# Protein cargo of extracellular vesicles released by Methanobrevibacter intestini

Vesicles were isolated from the culture supernatant of Methanobrevibacter intestini, a methane-producing archaeon of the human gut, grown anaerobically in pure culture. Such vesicles are thought to carry proteins that mediate contact with bacterial partners and host cells. Identifications rely on Methanobrevibacter reference proteomes and a gut archaeal genome catalogue, so many proteins are annotated only as hypothetical.

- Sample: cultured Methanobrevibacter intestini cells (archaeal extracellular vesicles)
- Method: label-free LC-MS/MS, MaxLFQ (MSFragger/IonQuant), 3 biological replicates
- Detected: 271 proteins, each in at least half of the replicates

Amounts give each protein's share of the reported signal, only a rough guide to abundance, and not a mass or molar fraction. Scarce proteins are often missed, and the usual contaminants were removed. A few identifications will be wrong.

| Gene or accession | Name | Share (%) | Seen in |
| --- | --- | --- | --- |
| GUT_GENOME143271_00667 | hypothetical protein | 7.7 | 3/3 |
| GUT_GENOME143272_01188 | hypothetical protein | 3.3 | 3/3 |
| GUT_GENOME282407_01295 | hypothetical protein | 3.3 | 3/3 |
| GUT_GENOME092952_01330 | hypothetical protein | 2.5 | 3/3 |
| GUT_GENOME065782_00469 | hypothetical protein | 2.4 | 3/3 |
| GUT_GENOME092952_01055 | hypothetical protein | 2.2 | 3/3 |
| GUT_GENOME106535_00469 | hypothetical protein | 2.1 | 3/3 |
| BK798_07155 | Methyl-viologen-reducing hydrogenase subunit delta | 1.8 | 3/3 |
| GUT_GENOME143267_01616 | hypothetical protein | 1.7 | 3/3 |
| GUT_GENOME170711_00729 | hypothetical protein | 1.7 | 3/3 |
| GUT_GENOME094853_00744 | hypothetical protein | 1.6 | 3/3 |
| METSMIALI_01038 | Polymorphic outer membrane protein repeat (3 repeats) | 1.5 | 3/3 |
| Msm_0999 | Methyl viologen-reducing hydrogenase, alpha subunit, MvhA | 1.3 | 3/3 |
| GUT_GENOME186805_01557 | FO synthase subunit 2 | 1.1 | 3/3 |
| BK798_05960 | CoB--CoM heterodisulfide reductase subunit C | 1.1 | 3/3 |
| GUT_GENOME043902_01504 | hypothetical protein | 1.1 | 3/3 |
| GUT_GENOME160484_00531 | hypothetical protein | 1.1 | 3/3 |
| BK798_03745 | CoB--CoM heterodisulfide reductase iron-sulfur subunit A | 1 | 3/3 |
| GUT_GENOME267102_00762 | hypothetical protein | 0.98 | 3/3 |
| GUT_GENOME143185_00639 | hypothetical protein | 0.98 | 3/3 |
| GUT_GENOME143267_01805 | hypothetical protein | 0.97 | 3/3 |
| GUT_GENOME090367_00734 | hypothetical protein | 0.85 | 3/3 |
| GUT_GENOME090306_01496 | hypothetical protein | 0.81 | 3/3 |
| BK798_00020 | CoB--CoM heterodisulfide reductase iron-sulfur subunit A | 0.78 | 3/3 |
| Msm_1305 | Adhesin-like protein | 0.76 | 3/3 |
| BK798_03315 | Putative snRNP Sm-like protein | 0.75 | 3/3 |
| Msm_1306 | Adhesin-like protein | 0.75 | 3/3 |
| Msm_1585 | Adhesin-like protein | 0.69 | 3/3 |
| BK798_07775 | Coenzyme F420 hydrogenase subunit alpha | 0.69 | 3/3 |
| rpl5 | Large ribosomal subunit protein uL5 | 0.68 | 3/3 |
| GUT_GENOME257036_01241 | hypothetical protein | 0.67 | 3/3 |
| rps19e | Small ribosomal subunit protein eS19 | 0.66 | 3/3 |
| GUT_GENOME267649_00337 | hypothetical protein | 0.65 | 3/3 |
| Msm_1590 | Adhesin-like protein | 0.64 | 3/3 |
| Msm_1116 | Adhesin-like protein | 0.64 | 3/3 |
| BK798_05900 | Transglutaminase | 0.64 | 3/3 |
| GUT_GENOME093033_01078 | hypothetical protein | 0.58 | 3/3 |
| GUT_GENOME121298_00690 | hypothetical protein | 0.57 | 3/3 |
| mch | Methenyltetrahydromethanopterin cyclohydrolase | 0.57 | 3/3 |
| Msm_1114 | Adhesin-like protein | 0.55 | 3/3 |
| GUT_GENOME061699_00613 | CoB--CoM heterodisulfide reductase subunit B | 0.55 | 3/3 |
| Msm_0052 | Adhesin-like protein | 0.54 | 3/3 |
| Msm_1117 | Cobalamin biosynthesis protein N, CobN | 0.53 | 3/3 |
| GUT_GENOME103466_00566 | hypothetical protein | 0.5 | 3/3 |
| METSMIF1_03422 | Polymorphic outer membrane protein repeat (3 repeats) | 0.49 | 3/3 |
| BK798_07760 | Coenzyme F420 hydrogenase subunit beta | 0.48 | 3/3 |
| Msm_1007 | N5-methyl-tetrahydromethanopterin:coenzyme M methyltransferase, subunit H, MtrH | 0.45 | 3/3 |
| GUT_GENOME267332_00917 | hypothetical protein | 0.44 | 3/3 |
| mcrB | Methyl-coenzyme M reductase subunit beta | 0.44 | 3/3 |
| GUT_GENOME212521_00155 | hypothetical protein | 0.43 | 3/3 |
| atpA | A-type ATP synthase subunit A | 0.41 | 3/3 |
| GUT_GENOME174811_00714 | hypothetical protein | 0.4 | 3/3 |
| mtrA | Tetrahydromethanopterin S-methyltransferase subunit A | 0.4 | 3/3 |
| BK798_00005 | Replication protein A | 0.4 | 3/3 |
| GUT_GENOME051178_00489 | hypothetical protein | 0.4 | 3/3 |
| rpl1 | Large ribosomal subunit protein uL1 | 0.39 | 3/3 |
| METSMIF1_02801 | Polymorphic outer membrane protein repeat (3 repeats) | 0.39 | 3/3 |
| rps3ae | Small ribosomal subunit protein eS1 | 0.39 | 3/3 |
| METSMIF1_02804 | Periplasmic copper-binding protein NosD beta helix domain-containing protein | 0.39 | 3/3 |
| eif2b | Translation initiation factor 2 subunit beta | 0.38 | 3/3 |
| GUT_GENOME066393_01516 | hypothetical protein | 0.38 | 3/3 |
| Msm_1016 | Methyl-coenzyme M reductase subunit gamma | 0.37 | 3/3 |
| BK798_01265 | pyruvate synthase | 0.36 | 3/3 |
| GUT_GENOME089958_00494 | hypothetical protein | 0.35 | 3/3 |
| BK798_00070 | MBL fold metallo-hydrolase | 0.35 | 3/3 |
| GUT_GENOME143185_00679 | hypothetical protein | 0.35 | 3/3 |
| GUT_GENOME260499_00399 | hypothetical protein | 0.34 | 3/3 |
| GUT_GENOME067904_01075 | Methyl-coenzyme M reductase I subunit gamma | 0.33 | 3/3 |
| fusA | Elongation factor 2 | 0.33 | 3/3 |
| METSMIF1_03531 | Adhesin-like protein | 0.33 | 3/3 |
| rps17e | Small ribosomal subunit protein eS17 | 0.33 | 3/3 |
| rps4e | Small ribosomal subunit protein eS4 | 0.33 | 3/3 |
| GUT_GENOME161705_00861 | 30S ribosomal protein S4 | 0.33 | 3/3 |
| hmd | 5,10-methenyltetrahydromethanopterin hydrogenase | 0.33 | 3/3 |
| GUT_GENOME012788_01313 | 50S ribosomal protein L18 | 0.32 | 3/3 |
| rps3 | Small ribosomal subunit protein uS3 | 0.32 | 3/3 |
| GUT_GENOME172482_00206 | Elongation factor 1-alpha | 0.32 | 3/3 |
| Msm_1561 | Hydroxymethylglutaryl-CoA synthase | 0.31 | 3/3 |
| mcrA | Methyl-coenzyme M reductase subunit alpha | 0.3 | 3/3 |
| Msm_0885 | Adhesin-like protein | 0.3 | 2/3 |
| METSMIALI_00288 | Putative methanogenesis marker 16 metalloprotein | 0.3 | 3/3 |
| priL | DNA primase large subunit PriL | 0.3 | 3/3 |
| BK798_02695 | Carboxymuconolactone decarboxylase-like domain-containing protein | 0.3 | 3/3 |
| Msm_0939 | Pyruvate carboxylase, subunit B, PycB | 0.3 | 3/3 |
| rps2 | Small ribosomal subunit protein uS2 | 0.3 | 3/3 |
| rps5 | Small ribosomal subunit protein uS5 | 0.29 | 3/3 |
| GUT_GENOME092034_01330 | hypothetical protein | 0.29 | 3/3 |
| atpC | A-type ATP synthase subunit C | 0.28 | 3/3 |
| GUT_GENOME160251_00541 | hypothetical protein | 0.28 | 3/3 |
| rps15 | Small ribosomal subunit protein uS15 | 0.28 | 3/3 |
| rps10 | Small ribosomal subunit protein uS10 | 0.28 | 3/3 |
| GUT_GENOME170537_00586 | hypothetical protein | 0.27 | 3/3 |
| GUT_GENOME218743_00614 | hypothetical protein | 0.26 | 2/3 |
| GUT_GENOME048728_00962 | hypothetical protein | 0.26 | 2/3 |
| atpB | A-type ATP synthase subunit B | 0.26 | 3/3 |
| GUT_GENOME196730_00380 | DNA primase small subunit PriS | 0.26 | 3/3 |
| GUT_GENOME132205_00473 | hypothetical protein | 0.25 | 3/3 |
| rpl3 | Large ribosomal subunit protein uL3 | 0.25 | 3/3 |
| BK798_04980 | Acetyl-CoA acetyltransferase | 0.25 | 3/3 |
| fae-hps | Bifunctional enzyme Fae/Hps | 0.25 | 3/3 |
| mtd | F420-dependent methylenetetrahydromethanopterin dehydrogenase | 0.24 | 3/3 |
| GUT_GENOME236870_01051 | Tetrahydromethanopterin S-methyltransferase subunit E | 0.23 | 2/3 |
| GUT_GENOME143258_01211 | hypothetical protein | 0.23 | 3/3 |
| BK798_07420 | CBS domain-containing protein | 0.23 | 3/3 |
| BK798_08120 | Bacterial Ig-like domain-containing protein | 0.23 | 2/3 |
| BK798_00245 | Acyltransferase | 0.23 | 2/3 |
| METSMIF1_03421 | Bacterial Ig-like domain-containing protein | 0.23 | 3/3 |
| Msm_0849 | Molybdenum cofactor biosynthesis-related protein, MoaA | 0.23 | 3/3 |
| rpl30 | Large ribosomal subunit protein uL30 | 0.22 | 3/3 |
| GUT_GENOME218725_01323 | hypothetical protein | 0.22 | 3/3 |
| guaAB | GMP synthase [glutamine-hydrolyzing] subunit B | 0.22 | 3/3 |
| BK798_06190 | deoxyribose-phosphate aldolase | 0.21 | 3/3 |
| BK798_00365 | Formylmethanofuran dehydrogenase subunit A | 0.21 | 3/3 |
| BN522_01668 | formylmethanofuran dehydrogenase | 0.2 | 3/3 |
| GUT_GENOME163126_00668 | Orotate phosphoribosyltransferase | 0.2 | 3/3 |
| Msm_0049 | F420-dependent NADP oxidoreductase, fno | 0.2 | 3/3 |
| GUT_GENOME197537_00891 | Translation initiation factor 2 subunit alpha | 0.2 | 3/3 |
| GUT_GENOME021825_00876 | hypothetical protein | 0.2 | 3/3 |
| BK798_04410 | CRISPR system Cms endoribonuclease Csm3 | 0.2 | 3/3 |
| GUT_GENOME206112_00700 | hypothetical protein | 0.2 | 2/3 |
| BK798_00665 | Aminotransferase | 0.19 | 3/3 |
| aroA' | 2-amino-3,7-dideoxy-D-threo-hept-6-ulosonate synthase | 0.19 | 3/3 |
| METSMIF1_02506 | Adhesin-like protein | 0.19 | 3/3 |
| GUT_GENOME109037_00147 | ATP-dependent DNA helicase Hel308 | 0.19 | 3/3 |
| GUT_GENOME103380_00048 | hypothetical protein | 0.19 | 3/3 |
| tfb | Transcription initiation factor IIB | 0.19 | 3/3 |
| thrS | Threonine--tRNA ligase | 0.19 | 3/3 |
| GUT_GENOME013047_00499 | Arginine--tRNA ligase | 0.19 | 3/3 |
| atpD | A-type ATP synthase subunit D | 0.18 | 3/3 |
| BK798_06660 | DNA-directed RNA polymerase | 0.18 | 3/3 |
| Msm_0266 | Adhesin-like protein | 0.18 | 3/3 |
| GUT_GENOME262640_00324 | hypothetical protein | 0.18 | 2/3 |
| GUT_GENOME283261_00878 | hypothetical protein | 0.18 | 3/3 |
| GUT_GENOME254381_00528 | hypothetical protein | 0.18 | 3/3 |
| GUT_GENOME163212_00151 | Adenosylhomocysteinase | 0.18 | 3/3 |
| GUT_GENOME159774_01465 | Thermosome subunit | 0.17 | 3/3 |
| GUT_GENOME002944_00946 | Adenylate kinase | 0.17 | 3/3 |
| BK798_02550 | CBS domain-containing protein | 0.17 | 2/3 |
| metG | Methionine--tRNA ligase | 0.17 | 3/3 |
| carB | Carbamoyl phosphate synthase large chain | 0.17 | 3/3 |
| BK798_05655 | DUF106 domain-containing protein | 0.17 | 3/3 |
| ilvD | Dihydroxy-acid dehydratase | 0.17 | 3/3 |
| Msm_1701 | Digeranylgeranylglycerophospholipid reductase | 0.17 | 3/3 |
| BK798_07310 | AsnC family transcriptional regulator | 0.16 | 3/3 |
| mer | 5,10-methylenetetrahydromethanopterin reductase | 0.16 | 3/3 |
| Msm_0559 | Pyruvate:ferredoxin oxidoreductase, alpha subunit, PorA | 0.15 | 3/3 |
| rpo1N | DNA-directed RNA polymerase subunit Rpo1N | 0.15 | 3/3 |
| BK798_00490 | Ribosome assembly protein YhbY | 0.15 | 2/3 |
| rps7 | Small ribosomal subunit protein uS7 | 0.15 | 2/3 |
| METSMIF1_02482 | Bacterial Ig-like domain-containing protein | 0.15 | 3/3 |
| rpl14 | Large ribosomal subunit protein uL14 | 0.15 | 2/3 |
| argH | Argininosuccinate lyase | 0.15 | 3/3 |
| GUT_GENOME064905_00434 | NH(3)-dependent NAD(+) synthetase | 0.15 | 3/3 |
| BK798_06540 | Adhesin | 0.14 | 2/3 |
| psmA | Proteasome subunit alpha | 0.14 | 3/3 |
| thiC | Phosphomethylpyrimidine synthase | 0.14 | 3/3 |
| GUT_GENOME238390_00042 | hypothetical protein | 0.13 | 2/3 |
| pcn | DNA polymerase sliding clamp | 0.13 | 3/3 |
| GUT_GENOME052135_00307 | ATP-dependent helicase/deoxyribonuclease subunit B | 0.13 | 3/3 |
| GUT_GENOME239592_00051 | Methanol--corrinoid protein | 0.13 | 2/3 |
| dnaK | Chaperone protein DnaK | 0.13 | 3/3 |
| valS | Valine--tRNA ligase | 0.13 | 2/3 |
| glyA | Serine hydroxymethyltransferase | 0.13 | 3/3 |
| tbp | TATA-box-binding protein | 0.13 | 3/3 |
| BK798_01790 | D-3-phosphoglycerate dehydrogenase | 0.13 | 3/3 |
| ilvC | Ketol-acid reductoisomerase (NADP(+)) | 0.13 | 3/3 |
| glmS | Glutamine--fructose-6-phosphate aminotransferase [isomerizing] | 0.13 | 3/3 |
| GUT_GENOME212521_01016 | Chaperone protein DnaJ | 0.13 | 2/3 |
| Msm_0214 | Threonine synthase | 0.13 | 3/3 |
| Msm_1535 | Predicted dTDP-D-glucose 4,6-dehydratase | 0.13 | 3/3 |
| GUT_GENOME196478_00647 | hypothetical protein | 0.13 | 2/3 |
| GUT_GENOME065556_00387 | hypothetical protein | 0.13 | 2/3 |
| GUT_GENOME103553_01687 | hypothetical protein | 0.13 | 2/3 |
| GUT_GENOME160484_01191 | hypothetical protein | 0.12 | 3/3 |
| rpl13 | Large ribosomal subunit protein uL13 | 0.12 | 2/3 |
| BK798_04005 | Glutamate synthase | 0.12 | 2/3 |
| BK798_06105 | Thermosome subunit | 0.12 | 3/3 |
| nadX | L-aspartate dehydrogenase | 0.12 | 3/3 |
| BK798_00390 | Glutamine synthetase | 0.12 | 3/3 |
| rpl4 | Large ribosomal subunit protein uL4 | 0.11 | 2/3 |
| BK798_01210 | Phosphate-binding protein | 0.11 | 2/3 |
| GUT_GENOME047914_00279 | Pyruvate carboxylase subunit A | 0.11 | 3/3 |
| rpo1C | DNA-directed RNA polymerase subunit Rpo1C | 0.11 | 3/3 |
| GUT_GENOME086463_01068 | hypothetical protein | 0.11 | 2/3 |
| METSMIF1_03585 | Metallo-beta-lactamase domain protein | 0.11 | 3/3 |
| atwA | Methyl coenzyme M reductase system, component A2 | 0.11 | 3/3 |
| cysS | Cysteine--tRNA ligase | 0.11 | 3/3 |
| GUT_GENOME252780_01763 | hypothetical protein | 0.11 | 2/3 |
| GUT_GENOME052135_00855 | hypothetical protein | 0.11 | 2/3 |
| BK798_07150 | F420-nonreducing hydrogenase | 0.11 | 3/3 |
| GUT_GENOME190363_00186 | hypothetical protein | 0.11 | 3/3 |
| GUT_GENOME160586_00551 | Indolepyruvate oxidoreductase subunit IorA | 0.11 | 3/3 |
| guaB | Inosine-5'-monophosphate dehydrogenase | 0.11 | 3/3 |
| Msm_0281 | Putative adhesin-like protein | 0.1 | 3/3 |
| METSMIALI_01336 | Tungsten formylmethanofuran dehydrogenase, subunit E, FwdE | 0.1 | 2/3 |
| Msm_1302 | DUF2264 domain-containing protein | 0.1 | 3/3 |
| GUT_GENOME159990_00964 | hypothetical protein | 0.099 | 3/3 |
| pyrB | Aspartate carbamoyltransferase catalytic subunit | 0.099 | 3/3 |
| GUT_GENOME211208_00513 | 30S ribosomal protein S9 | 0.095 | 2/3 |
| BK798_04450 | Thymidylate synthase | 0.095 | 3/3 |
| gatE | Glutamyl-tRNA(Gln) amidotransferase subunit E | 0.095 | 3/3 |
| METSMIF1_03490 | DNA helicase | 0.094 | 2/3 |
| BK798_03645 | DUF1890 domain-containing protein | 0.094 | 2/3 |
| GUT_GENOME198687_01737 | hypothetical protein | 0.093 | 2/3 |
| BK798_06010 | ABC transporter substrate-binding protein | 0.092 | 2/3 |
| comA | Phosphosulfolactate synthase | 0.091 | 2/3 |
| BK798_08295 | Acetolactate synthase small subunit | 0.089 | 2/3 |
| infB | Probable translation initiation factor IF-2 | 0.087 | 2/3 |
| rfcS | Replication factor C small subunit | 0.086 | 3/3 |
| tuf | Elongation factor 1-alpha | 0.084 | 2/3 |
| thiI | Probable tRNA sulfurtransferase | 0.084 | 3/3 |
| BK798_05620 | LemA family protein | 0.084 | 2/3 |
| Msm_0988 | Phosphoenolpyruvate synthase | 0.084 | 2/3 |
| eno | Enolase | 0.082 | 2/3 |
| GUT_GENOME010455_00919 | Dolichyl-phosphooligosaccharide-protein glycotransferase | 0.081 | 2/3 |
| GUT_GENOME103466_01019 | hypothetical protein | 0.08 | 2/3 |
| leuS | Leucine--tRNA ligase | 0.077 | 2/3 |
| GUT_GENOME172482_00990 | V-type proton ATPase subunit E | 0.076 | 3/3 |
| BK798_04950 | Archaeal Lon protease | 0.076 | 2/3 |
| GUT_GENOME047646_00987 | hypothetical protein | 0.074 | 2/3 |
| GUT_GENOME103408_00131 | DNA-binding protein MutS2 | 0.071 | 2/3 |
| pyrG | CTP synthase | 0.071 | 2/3 |
| GUT_GENOME104260_00036 | Ubiquinone/menaquinone biosynthesis C-methyltransferase UbiE | 0.071 | 2/3 |
| GUT_GENOME148248_01072 | hypothetical protein | 0.07 | 2/3 |
| BK798_02290 | SAF domain-containing protein | 0.069 | 2/3 |
| GUT_GENOME266824_00775 | hypothetical protein | 0.066 | 2/3 |
| ftr | Formylmethanofuran--tetrahydromethanopterin formyltransferase | 0.066 | 3/3 |
| GUT_GENOME048728_00020 | hypothetical protein | 0.065 | 2/3 |
| BK798_03395 | homoserine dehydrogenase | 0.064 | 2/3 |
| BK798_06595 | P-type Ca(2+) transporter | 0.064 | 2/3 |
| BK798_06025 | ATPase BadF/BadG/BcrA/BcrD type domain-containing protein | 0.064 | 2/3 |
| BK798_00065 | Rubrerythrin family protein | 0.062 | 2/3 |
| GUT_GENOME071408_01121 | Isopentenyl-diphosphate delta-isomerase | 0.062 | 2/3 |
| GUT_GENOME088591_00505 | hypothetical protein | 0.062 | 2/3 |
| BK798_03060 | Phosphodiesterase | 0.06 | 2/3 |
| Msm_0308 | Formylmethanofuran:tetrahydromethanopterin formyltransferase, FtrC | 0.058 | 2/3 |
| hemL | Glutamate-1-semialdehyde 2,1-aminomutase | 0.058 | 2/3 |
| lysS | Lysine--tRNA ligase | 0.058 | 2/3 |
| rpl15e | Large ribosomal subunit protein eL15 | 0.057 | 2/3 |
| purA | Adenylosuccinate synthetase | 0.056 | 2/3 |
| GUT_GENOME160484_01316 | 2-phosphoglycerate kinase | 0.055 | 2/3 |
| Msm_0050 | Predicted metal-binding protein | 0.054 | 2/3 |
| GUT_GENOME188682_01344 | hypothetical protein | 0.051 | 2/3 |
| BK798_07925 | Adenylosuccinate lyase | 0.05 | 2/3 |
| GUT_GENOME041778_00084 | hypothetical protein | 0.05 | 2/3 |
| BK798_04415 | CRISPR system Cms protein Csm2 | 0.049 | 2/3 |
| BK798_06655 | DNA-directed RNA polymerase subunit beta | 0.048 | 2/3 |
| GUT_GENOME134692_01000 | Glutamate--tRNA ligase | 0.046 | 2/3 |
| BK798_07255 | Methanogenesis marker 7 protein | 0.046 | 2/3 |
| GUT_GENOME192598_01480 | hypothetical protein | 0.046 | 2/3 |
| BK798_03500 | Peptidase M42 | 0.045 | 2/3 |
| sucC | Succinate--CoA ligase | 0.045 | 2/3 |
| mreB | Cell shape-determining protein MreB | 0.045 | 2/3 |
| Msm_0888 | Glutamate dehydrogenase | 0.044 | 2/3 |
| Msm_1489 | Formylmethanofuran dehydrogenase subunit E, metal-binding | 0.042 | 2/3 |
| BK798_01195 | 5,10-methenyltetrahydromethanopterin hydrogenase cofactor biosynthesis protein HmdC | 0.041 | 2/3 |
| argD | Acetylornithine aminotransferase | 0.04 | 2/3 |
| rrp4 | Exosome complex component Rrp4 | 0.04 | 2/3 |
| ftsZ | Cell division protein FtsZ | 0.037 | 2/3 |
| GUT_GENOME172482_00534 | hypothetical protein | 0.037 | 2/3 |
| srp54 | Signal recognition particle 54 kDa protein | 0.037 | 2/3 |
| GUT_GENOME005651_00162 | Type 2 DNA topoisomerase 6 subunit A | 0.037 | 2/3 |
| GUT_GENOME064289_00196 | hypothetical protein | 0.036 | 2/3 |
| BK798_05385 | acetate--CoA ligase (ADP-forming) | 0.036 | 2/3 |
| Msm_0393 | Fumarate reductase, iron-sulfur protein | 0.033 | 2/3 |
| aspS | Aspartate--tRNA(Asp/Asn) ligase | 0.032 | 2/3 |
| GUT_GENOME090920_00815 | hypothetical protein | 0.027 | 2/3 |
| GUT_GENOME086148_00401 | Ribosome-binding ATPase YchF | 0.021 | 2/3 |
| BK798_01095 | Ferrous iron transport protein B | 0.017 | 2/3 |
| rpl10 | Large ribosomal subunit protein uL10 | 0.016 | 2/3 |
| BK798_05255 | RNA helicase | 0.015 | 2/3 |

Uncharacterised hypothetical proteins dominate the most intense entries, alongside adhesin-like proteins, polymorphic outer membrane protein repeat proteins and a transglutaminase. Hydrogenase and heterodisulfide reductase subunits of the methanogenesis pathway are also detected.